EIF3H – Eukaryotic translation initiation factor 3 subunit H, Bos taurus [Q56JZ5]

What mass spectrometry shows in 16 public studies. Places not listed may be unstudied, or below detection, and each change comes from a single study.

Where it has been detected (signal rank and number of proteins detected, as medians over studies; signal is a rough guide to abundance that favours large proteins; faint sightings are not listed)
MDBK cells (Bos taurus with Caprine alphaherpesvirus 1) | no. 440 of 3100 (1 study)
MDBK cells | no. 490 of 3100 (1 study)
myoblasts | no. 730 of 4800 (1 study)
endometrial epithelial cells | no. 570 of 1700 (1 study)
blastocyst | no. 680 of 2200 (2 studies, 680 to 690)
granulosa cells | no. 960 of 4100 (1 study)
rumen epithelium | no. 960 of 3000 (1 study)
kidney | no. 1400 of 5200 (1 study)
anterior pituitary | no. 1300 of 3800 (1 study)
testis | no. 1600 of 4400 (1 study)
corpus luteum | no. 990 of 1700 (1 study)
cumulus cells | no. 1100 of 2100 (1 study)
submandibular gland | no. 1400 of 3100 (1 study)
arcuate nucleus | no. 2400 of 4300 (1 study)

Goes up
blastocyst vs 8-12 cell stage — pools of 4 in vivo-developed embryos from Holstein donor cows — 6.5× (n=4)

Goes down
estrous cycle day 8-12 vs day 5-7 — corpus luteum of German Fleckvieh dairy cows — 2.3× (n=8)
heat inactivation after EV depletion vs no heat inactivation — small extracellular vesicles isolated by ultracentrifugation from foetal bovine serum — 4.5× (n=3)
heat inactivation after EV depletion vs heat inactivation before EV depletion — small extracellular vesicles isolated by ultracentrifugation from foetal bovine serum — 2.1× (n=3)
conventional differentiation medium vs undifferentiated myoblasts in myoblast medium — primary bovine myoblast lines derived from skeletal muscle and expanded in culture — 1.5× (n=2)